# rplQ (Large ribosomal subunit protein bL17), Proteus mirabilis

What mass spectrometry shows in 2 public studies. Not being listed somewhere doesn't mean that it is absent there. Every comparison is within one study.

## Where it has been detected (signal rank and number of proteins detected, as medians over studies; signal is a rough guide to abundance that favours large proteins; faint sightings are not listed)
  biofilm (Proteus mirabilis with Escherichia coli)  no. 100 of 5300 (1 study)
  biofilm (Proteus mirabilis with Escherichia coli with Enterococcus faecalis)  no. 110 of 5700 (1 study)
  biofilm (Proteus mirabilis with Enterococcus faecalis)  no. 150 of 5000 (1 study)
  cultured cells  no. 120 of 1700 (1 study)